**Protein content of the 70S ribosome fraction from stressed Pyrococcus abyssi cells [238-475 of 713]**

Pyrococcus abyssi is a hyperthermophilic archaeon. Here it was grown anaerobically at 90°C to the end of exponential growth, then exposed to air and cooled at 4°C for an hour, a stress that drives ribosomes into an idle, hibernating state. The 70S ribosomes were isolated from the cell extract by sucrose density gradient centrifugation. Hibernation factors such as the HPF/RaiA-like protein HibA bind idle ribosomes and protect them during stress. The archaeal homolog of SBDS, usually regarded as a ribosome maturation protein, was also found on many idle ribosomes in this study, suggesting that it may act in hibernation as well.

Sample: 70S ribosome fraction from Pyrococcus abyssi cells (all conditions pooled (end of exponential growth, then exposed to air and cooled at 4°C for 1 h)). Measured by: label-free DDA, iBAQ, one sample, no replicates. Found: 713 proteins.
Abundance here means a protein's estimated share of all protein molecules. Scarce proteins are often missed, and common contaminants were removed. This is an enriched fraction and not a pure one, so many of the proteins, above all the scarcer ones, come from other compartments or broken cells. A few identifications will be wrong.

Prefoldin subunit alpha (pfdA): 140 ppm; Tryptophan--tRNA ligase (trpS): 140 ppm; UPF0173 protein PYRAB01190 (PYRAB01190): 140 ppm; Glutaredoxin-like protein (PAB2245): 140 ppm; Probable ribonuclease FAU-1 (fau-1): 140 ppm; Probable translation initiation factor IF-2 (infB): 140 ppm; 2-oxoglutarate ferredoxin oxidoreductase subunit gamma (korG-2): 140 ppm; GTP-binding protein, putative (obg-like): 130 ppm; Alpha subunit of formate dehydrogenease (PAB1389): 130 ppm; Phosphoribosylformylglycinamidine synthase subunit PurS (purS): 130 ppm; Uncharacterized protein (PAB0590): 130 ppm; GTP-binding protein Era related (PAB1065): 120 ppm; Uncharacterized protein (PAB1758): 120 ppm; Methionine--tRNA ligase (metG): 120 ppm; peptidylprolyl isomerase (slyD): 120 ppm; Tungsten-containing aldehyde ferredoxin oxidoreductase (aor): 120 ppm.
Uncharacterized HTH-type transcriptional regulator PYRAB09690 (PYRAB09690): 120 ppm; Alanine--tRNA ligase (alaS): 120 ppm; Uncharacterized protein (PAB0150): 120 ppm; Metal-dependent carboxypeptidase (PAB1320): 120 ppm; Cytidylate kinase (cmk): 120 ppm; ParR family transcriptional regulator (PAB1922): 120 ppm; Uncharacterized protein (PAB2405.1n): 110 ppm; Uncharacterized protein (PAB2350): 110 ppm; Archaeal Rqc2 homolog aRqcH (rqcH): 110 ppm; AP endonuclease, family 2 (PAB0472): 110 ppm; Probable phosphoglucosamine mutase (glmM): 110 ppm; Uncharacterized protein (PAB0589): 110 ppm; Putative HTH transcription regulator (PAB1110): 110 ppm; Small ribosomal subunit protein eS1 (rps3ae): 110 ppm; tRNA (adenine(57)-N(1)/adenine(58)-N(1))-methyltransferase TrmI (trmI): 100 ppm; Oxidoreductase (PAB1091): 100 ppm.
Glutamate dehydrogenase (gdhA): 100 ppm; Putative methylthioribose-1-phosphate isomerase (aIF-2BI): 99 ppm; Hit family protein (PAB2301): 96 ppm; Transcriptional regulatory protein, arsR family (PAB1227): 96 ppm; DNA double-strand break repair protein Mre11 (mre11): 96 ppm; Myo-inositol-1-phosphate synthase related (ino1): 94 ppm; Histidine--tRNA ligase (hisS): 93 ppm; DNA double-strand break repair Rad50 ATPase (rad50): 93 ppm; GTP-binding protein (PAB1357): 92 ppm; Tyrosine--tRNA ligase (tyrS): 92 ppm; acetate--CoA ligase (ADP-forming) (PAB2112): 92 ppm; Type-4 uracil-DNA glycosylase (PAB0474): 92 ppm; Pyruvate kinase (PAB1441): 90 ppm; KaiC-like domain-containing protein (PAB1558): 89 ppm; Potassium channel, putative (PAB2207): 89 ppm; Molybdenum cofactor biosynthesis MoaA (PAB1899): 89 ppm.
Ribosomal RNA small subunit methyltransferase Nep1 (nep1): 87 ppm; ATP-dependent DNA ligase (PAB1020): 87 ppm; Serine--tRNA ligase (serS): 86 ppm; UPF0284 protein PYRAB00380 (PYRAB00380): 85 ppm; X-pro dipeptidase (PAB2178): 85 ppm; Glutamyl-tRNA(Gln) amidotransferase subunit E (gatE): 84 ppm; Ribose-phosphate pyrophosphokinase (prs): 84 ppm; Anaerobic ribonucleotide triphosphate reductase activating enzyme (PAB2338): 84 ppm; Cytochrome-c3 hydrogenase delta chain (PAB1786): 83 ppm; Nucleic acid-binding protein (PAB1672): 82 ppm; Homoserine dehydrogenase (hom): 81 ppm; Signal recognition particle 54 kDa protein (srp54): 79 ppm; Molybdopterin-guanine dinucleotide biosynthesis protein A (PAB0041): 78 ppm; Regulator protein, putative, containing SpoVT / AbrB-like domain (PAB3032): 78 ppm; Regulatory protein AsnC (PAB7359): 78 ppm; Flavoprotein (fprA): 75 ppm.
Type I restriction-modification enzyme, S subunit (PAB2150): 75 ppm; Sarcosine oxidase, subunit beta (soxB): 73 ppm; RNA-binding protein (PAB0046): 73 ppm; Glutamine--fructose-6-phosphate aminotransferase [isomerizing] (glmS): 72 ppm; KaiC-like domain-containing protein (PAB1639): 72 ppm; Transcription termination factor FttA (fttA): 72 ppm; Cobalamin adenosyltransferase (PAB0911): 71 ppm; Aspartate carbamoyltransferase catalytic subunit (pyrB): 71 ppm; Cell division protein SepF (PAB2117): 71 ppm; 3-methyladenine DNA glycosylase (alkA): 70 ppm; acetate--CoA ligase (ADP-forming) (PAB1431): 70 ppm; ABC transporter, ATPase subunit (PAB1855): 70 ppm; tRNA m1G methyltransferase (PAB0880): 70 ppm; ASCH domain-containing protein (PAB1794): 70 ppm; Serine hydroxymethyltransferase (glyA): 69 ppm; Exosome complex component Rrp42 (rrp42): 69 ppm.
Restriction endonuclease type II Pab1 domain-containing protein (PAB0105): 69 ppm; NurA domain-containing protein (PAB0813): 68 ppm; Predicted Fe-S oxidoreductase (PAB0111): 67 ppm; A-type ATP synthase subunit B (atpB): 67 ppm; Isoleucine--tRNA ligase (ileS): 67 ppm; Metallo-beta-lactamase (PAB1035): 67 ppm; DNA helicase (PAB2107): 66 ppm; Predicted RNA-binding protein (PAB0406): 66 ppm; Putative ATPase (PAB0458): 64 ppm; DNA ligase (lig): 64 ppm; aldehyde ferredoxin oxidoreductase (aor-3): 64 ppm; 3-isopropylmalate dehydratase (PAB0075): 62 ppm; DUF2095 domain-containing protein (PAB0387): 60 ppm; Phosphate ABC transporter, regulatory protein (phoU): 58 ppm; L-fuculose phosphate aldolase (fucA): 58 ppm; DUF460 domain-containing protein (PAB1429): 58 ppm.
Transcription regulator, SpoVT/AbrB family (PABs7857): 58 ppm; Iron-sulfur cluster carrier protein (mrp-like): 58 ppm; Orotate phosphoribosyltransferase (pyrE): 57 ppm; GTPase HflX (hflX-like): 56 ppm; Metal-dependent phosphohydrolase, HD superfamily (PAB2116): 56 ppm; Small ribosomal subunit protein eS8 (rps8e): 56 ppm; Small ribosomal subunit protein uS8 (rps8): 55 ppm; Adenosine monophosphate-protein transferase (PAB1234): 55 ppm; Uncharacterized protein (PAB1225.1n): 54 ppm; ASCH domain-containing protein (PAB1779): 54 ppm; RNA-free ribonuclease P (PYRAB03930): 54 ppm; DHH family phosphohydrolase (PAB1366): 54 ppm; UPF0148 protein PYRAB12700 (PYRAB12700): 52 ppm; Oxidoreductase (PAB2196): 52 ppm; Haloacid dehalogenase-like hydrolase (PAB2197): 52 ppm; Glucanase (PAB0869): 52 ppm.
Purine-binding chemotaxis protein (cheW): 52 ppm; Glyceraldehyde-3-phosphate: ferredoxin oxidoreductase (PAB1315): 51 ppm; Uncharacterized protein (PAB1262.1n): 51 ppm; Protein involved in mitomycin biosynthesis (PAB0780): 51 ppm; DUF356 domain-containing protein (PAB1994): 50 ppm; DNA repair protein RAD25 (rad25-like): 50 ppm; Uncharacterized ATP-binding protein PYRAB06260 (PYRAB06260): 50 ppm; 3-phosphoadenosine 5-phosphosulfate sulfotransferase (PAPS reductase) (PAB1895): 49 ppm; GTP-binding protein (PAB2026): 49 ppm; Adenylate kinase (adk): 49 ppm; Putative signal transduction protein with CBS domains (PAB0389): 47 ppm; Cob(I)yrinic acid a,c-diamide adenosyltransferase (PAB2289): 47 ppm; Phosphoesterase (PAB1944): 47 ppm; Phosphoribosylformylglycinamidine cyclo-ligase (purM): 46 ppm; Signal recognition particle 19 kDa protein (srp19): 46 ppm; CysE serine O-acetyltransferase (PAB0773): 46 ppm.
Pyridoxal 5'-phosphate synthase subunit PdxT (pdxT): 45 ppm; Adenylate cyclase 2 (PAB2098): 45 ppm; Rubrerythrin diiron-binding domain-containing protein (PAB2074): 45 ppm; Arginase family protein (PAB1539): 45 ppm; Nucleic acid-binding protein (PAB1216): 45 ppm; CRISPR-associated endoribonuclease (PAB1613): 44 ppm; Transcription regulator (PAB1691): 43 ppm; DNA-directed RNA polymerase subunit Rpo4 (rpo4): 42 ppm; Ribulose bisphosphate carboxylase (rbcL): 42 ppm; Sulfatase (PAB0793): 42 ppm; Malate oxidoreductase (mae): 42 ppm; ABC-type transport system involved in Fe-S cluster assembly (PAB1856): 42 ppm; Glucose-1-phosphate thymidylyltransferase (graD-1): 41 ppm; 4-phosphopantoate--beta-alanine ligase (PAB1906): 41 ppm; Phosphoesterase, putative (PAB0174): 41 ppm; 2,3-bisphosphoglycerate-independent phosphoglycerate mutase (apgM): 41 ppm.
Replication factor A (PAB2163): 41 ppm; Alcohol dehydrogenase (PAB1511): 40 ppm; Putative GTPase PYRAB02490 (PYRAB02490): 40 ppm; Bifunctional short chain isoprenyl diphosphate synthase (IdsA) (PAB2389): 40 ppm; Plant-type L-asparaginase (PYRAB02120): 40 ppm; RecA superfamily ATPase implicated in signal transduction (PAB0113): 40 ppm; type I site-specific deoxyribonuclease (PAB2154): 40 ppm; Transcription regulator ArsR (PAB2298): 39 ppm; Putative transcriptional regulatory protein PYRAB13000 (PYRAB13000): 39 ppm; UTP--glucose-1-phosphate uridylyltransferase (PAB0771): 39 ppm; tRNA (uracil(54)-C(5))-methyltransferase (PYRAB10780): 38 ppm; Replication factor C large subunit (rfcL): 38 ppm; Small ribosomal subunit protein uS7 (rps7): 37 ppm; CRISPR type III-B/RAMP module-associated protein Cmr5 (PAB1512): 37 ppm; Uncharacterized protein (PAB1076): 37 ppm; Replication factor C small subunit (rfcS): 36 ppm.
Anion transporting atpase (PAB1555): 35 ppm; FwdE-like tungsten formylmethanofuran dehydrogenase, subunit E homolog (PAB0675): 35 ppm; Thiamine-binding protein domain-containing protein (PAB1240): 35 ppm; SoxA A3 domain-containing protein (PAB3086): 34 ppm; Atp-dependent rna helicase related protein (PAB1689): 34 ppm; PMM-like probable phosphomannomutase (pmm-like): 34 ppm; Riboflavin kinase (ribK): 34 ppm; Small heat shock protein (hsp20): 34 ppm; A-type ATP synthase subunit A (atpA): 33 ppm; 23S rRNA (uracil(747)-C(5))-methyltransferase (PYRAB11450): 33 ppm; CheC-1 chemotaxis protein cheC (PAB1334): 33 ppm; 5-oxoprolinase subunit A (pxpA): 33 ppm; Acetamidase/Formamidase (PAB0614): 32 ppm; MEMO1 family protein PYRAB05390 (PYRAB05390): 32 ppm; Potassium channel, putative (PAB2401): 32 ppm; Putative 6-carboxy-5,6,7,8-tetrahydropterin synthase (queD): 32 ppm.
Hef nuclease (PAB0190): 32 ppm; Conserved archaebacterial protein, DUF88 family (PAB0042): 32 ppm; ASCH domain-containing protein (PAB2020): 32 ppm; Glucose-1-dehydrogenase (PAB0245): 32 ppm; Probable GTP-binding protein EngB (engB): 32 ppm; tRNA-splicing ligase RtcB (rtcB): 32 ppm; Trk system potassium uptake protein TrkA homolog (trkA): 31 ppm; site-specific DNA-methyltransferase (adenine-specific) (PAB2246): 31 ppm; Bifunctional protein GlmU (mpg): 31 ppm; Pmba protein (Tlde protein) (tldE): 29 ppm; AepA exoenzymes regulatory protein aepa (PAB1657): 29 ppm; KaiC-like domain-containing protein (PAB0156): 28 ppm; Probable cysteine desulfurase (csd): 28 ppm; Small ribosomal subunit protein uS9 (rps9): 28 ppm; Cell division inhibitor (minD-1): 28 ppm; TRP-repeat-containing protein (PAB2243): 27 ppm.
Translation initiation factor 6 (eif6): 27 ppm; Transcription initiation factor IIB (tfb): 27 ppm; Inosine-5'-monophosphate dehydrogenase (guaB): 27 ppm; Asparagine--tRNA ligase (asnS): 27 ppm; Mevalonate kinase (mvk): 26 ppm; Aminopeptidase (PAB0027): 26 ppm; N-type ATP pyrophosphatase superfamily (PAB2029): 26 ppm; DUF2188 domain-containing protein (PAB0037.2n): 26 ppm; OsmC/Ohr family stress-inducible protein (PAB1905): 26 ppm; Cell division inhibitor (MinD-2) (minD-2): 26 ppm; Tldd protein (tldD): 26 ppm; Large helicase-related protein (lhr-1): 25 ppm; N-glycosylase/DNA lyase (PYRAB10170): 25 ppm; TIGR00266 family protein (PAB2205): 25 ppm; mannose-1-phosphate guanylyltransferase (manC): 25 ppm; Probable Brix domain-containing ribosomal biogenesis protein (PYRAB02740): 24 ppm.
HTH-type transcriptional regulator LrpA (lrpA): 24 ppm; HTH-type transcriptional regulator FL11 (fl11): 24 ppm; Phenylalanine--tRNA ligase alpha subunit (pheS): 24 ppm; PRC-barrel domain-containing protein (PAB3055): 24 ppm; Uncharacterized protein (PAB1233): 24 ppm; Phosphoglycerate kinase (pgk): 24 ppm; Fragment pyrolysin related (PAB1252): 23 ppm; DUF2666 domain-containing protein (PAB0036): 23 ppm; Sarcosine oxidase, subunit alpha related (SoxA), Nter (PAB1842): 23 ppm; KaiC-like domain-containing protein (PAB1075): 23 ppm; DNA-directed RNA polymerase subunit Rpo7 (rpoE1): 23 ppm; 4-aminobutyrate aminotransferase (gabT): 23 ppm; Clathrin/coatomer adaptor adaptin-like N-terminal domain-containing protein (PAB1939): 23 ppm; ArsR family transcriptional regulator (PAB0108): 23 ppm; Fe-S cluster-containing hydrogenase component, putative (PAB0213): 22 ppm; Helix-turn-helix type 11 domain-containing protein (PAB1533): 22 ppm.
Glutamate--tRNA ligase (gltX): 22 ppm; Uncharacterized protein (PAB1693): 22 ppm; Heavy-metal chelation domain-containing protein (PAB1928): 21 ppm; Probable deoxyhypusine synthase (dys): 21 ppm; Rubrerythrin-related protein (PAB0624): 21 ppm; Large ribosomal subunit protein eL18 (rpl18e): 21 ppm; 4-vinyl reductase 4VR domain-containing protein (PAB0737): 21 ppm; GTP cyclohydrolase MptA (mptA): 21 ppm; Aspartate--tRNA(Asp) ligase (aspS): 21 ppm; PRC-barrel domain-containing protein (PAB1814.1n): 21 ppm; CoA-binding protein (PAB1624): 21 ppm; ASCH domain-containing protein (PAB1113): 21 ppm; Vitamin B12-dependent ribonucleotide reductase (nrd): 20 ppm; Uncharacterized protein (PAB0473): 20 ppm.